CNTNAP3 – Contactin-associated protein-like 3 in Homo sapiens

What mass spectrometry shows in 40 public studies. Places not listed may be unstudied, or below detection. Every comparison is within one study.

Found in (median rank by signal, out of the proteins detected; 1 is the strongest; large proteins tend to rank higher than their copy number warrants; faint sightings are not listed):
- hCMEC/D3 cells; #1100 of 3200 (1 study)
- iPSC-derived midbrain progenitor cells; #2400 of 6700 (1 study)
- coronary artery endothelial cells; #2500 of 4800 (1 study)
- dermal microvascular endothelial cells; #3100 of 6700 (2 studies, 2400 to 3800)
- iPSC-derived astrocytes (Homo sapiens with JC polyomavirus); #4100 of 7600 (1 study)
- substantia nigra; #3600 of 5200 (1 study)
- A549 cells; #4500 of 7900 (7 studies, 2000 to 5200)
- aortic endothelial cells; #4800 of 8600 (1 study)
- N/TERT-1 keratinocytes; #4300 of 6900 (1 study)
- K029A cells; #4100 of 6300 (1 study)
- liver endothelial cells; #4800 of 8400 (1 study)
- umbilical vein endothelial cells; #4200 of 6500 (1 study)
- D283 Med cells; #5200 of 9600 (1 study)
- GAMG cells; #4600 of 7400 (1 study)
- HUVEC; #5100 of 8500 (3 studies, 2700 to 5600)
- lung endothelial cells; #5100 of 8500 (1 study)
- cardiac endothelial cells; #5200 of 8400 (1 study)
- A549 cells (Homo sapiens with Influenza A virus); #5400 of 8800 (2 studies, 5000 to 5800)
- kidney endothelial cells; #5400 of 8500 (1 study)
- U2OS cells; #5700 of 8700 (1 study)
- HT-1080 cells; #5700 of 8500 (2 studies, 5300 to 6100)
- brain endothelial cells; #5700 of 8500 (1 study)
- blood outgrowth endothelial cells; #5700 of 8300 (1 study)
- MDA-MB-231 cells; #6100 of 9400 (1 study)
- PC-3 cells; #6000 of 9000 (1 study)
- Merkel cell carcinoma xenograft tumor (Homo sapiens with Mus musculus); #7400 of 11000 (1 study)

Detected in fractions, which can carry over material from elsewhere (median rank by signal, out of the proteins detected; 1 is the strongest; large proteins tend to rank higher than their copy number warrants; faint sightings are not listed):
- A549 cells, early endosomes (Homo sapiens with Influenza A virus); #1100 of 7400 (1 study)
- A549 cells, late endosomes (Homo sapiens with Influenza A virus); #1300 of 7200 (1 study)

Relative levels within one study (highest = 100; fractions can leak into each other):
- BT-549 cells 100, MDA-MB-468 cells 35, MDA-MB-231 cells 31, MDA-MB-453 cells 27, down to SUM185PE cells 20

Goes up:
- 5 µM FRB44 vs untreated — patient-derived GNS166 glioma stem cells cultured as adherent neural stem cell cultures — 1.6x (n=4)
- auxin-induced UPF1 depletion (12 h) vs DMSO — human HCT116 cells with auxin-inducible degron-tagged UPF1 — 2.2x (n=3)
- auxin-induced UPF1 depletion (18 h) vs DMSO — human HCT116 cells with auxin-inducible degron-tagged UPF1 — 1.6x (n=5)
- auxin-induced UPF1 depletion (24 h) vs DMSO — human HCT116 cells with auxin-inducible degron-tagged UPF1 — 1.9x (n=4)
- Torin2 (24 h) vs DMSO — human HMC3 microglial cells — 4.8x (n=3)
- day 6 vs day 0 of neuronal differentiation — H9 human embryonic stem cells differentiating into induced neurons by NGN2 induction — 1.5x (n=2)
- day 8 vs day 0 of neuronal differentiation — H9 human embryonic stem cells differentiating into induced neurons by NGN2 induction — 1.8x (n=2)
- day 10 vs day 0 of neuronal differentiation — H9 human embryonic stem cells differentiating into induced neurons by NGN2 induction — 3.6x (n=2)
- day 12 vs day 0 of neuronal differentiation — H9 human embryonic stem cells differentiating into induced neurons by NGN2 induction — 5.7x (n=2)
- day 7 of differentiation vs day 0 iPSCs — human Ff-I01 iPSCs differentiated into hepatocyte-like cells in 2D culture — 2.1x (n=3)
- day 9 of differentiation vs day 0 iPSCs — human Ff-I01 iPSCs differentiated into hepatocyte-like cells in 2D culture — 2.1x (n=3)
- day 11 of differentiation vs day 0 iPSCs — human Ff-I01 iPSCs differentiated into hepatocyte-like cells in 2D culture — 2.4x (n=3)
- day 13 of differentiation vs day 0 iPSCs — human Ff-I01 iPSCs differentiated into hepatocyte-like cells in 2D culture — 2.6x (n=3); this study has 2 more such comparisons

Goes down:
- riboflavin-deficient vs 1 µM riboflavin medium, 144 h — human A375 melanoma cells — quantified only in riboflavin 144 h (n=5)
- influenza A virus infection (18 h) vs mock — human A549 cells — 2.4x (n=3)
- SARS-CoV-2 infection (24 h) vs uninfected — human A549-ACE2 cells — 1.7x (n=2)
- elesclomol with CuCl2 vs vehicle (DMSO) — human HT-1080 fibrosarcoma cells — 1.4x (n=3)
- day 17 of differentiation vs day 0 — human induced pluripotent stem cells differentiated into keratinocytes in culture — quantified only in Day 0 (n=5)
- IFN-γ (48 h) vs no IFN-γ, both with PTP4A1 siRNA — human NCI-H1944 lung adenocarcinoma cells — 1.6x (n=3)
- laminar shear stress vs static — human umbilical vein endothelial cells (HUVEC) cultured under flow or static conditions — 1.8x (n=4)
- laminar vs oscillatory shear stress — human umbilical vein endothelial cells (HUVEC) cultured under flow or static conditions — 1.7x (n=4)

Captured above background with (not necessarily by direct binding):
- HA-calnexin pull-down vs HA tag alone, mock-infected — anti-HA pull-downs from human A549 cells constitutively expressing HA-tagged proteins — 1200x (n=4)